## Cytosolic protein (SAUSA300_0421), Staphylococcus aureus [A0A0H2XHM9]

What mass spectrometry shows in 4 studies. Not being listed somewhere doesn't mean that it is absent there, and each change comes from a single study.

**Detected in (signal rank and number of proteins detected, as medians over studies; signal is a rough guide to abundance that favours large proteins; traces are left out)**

* cultured cells  no. 1100 of 1900 (1 study)

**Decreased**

* Staphylococcus aureus USA300 LAC wild-type cells grown in TSB | 500 µM 2,2-dipyridyl (6 h) vs untreated | 4.8× (n=3)
* Staphylococcus aureus USA300 Lac (JE2) cells | 6 µM L15 (5 h) vs DMSO | 3.9× (n=4)
* Staphylococcus aureus JE2 (MRSA) cultures grown on agar | growth in milk vs growth on BHI | quantified only in BHI (n=5)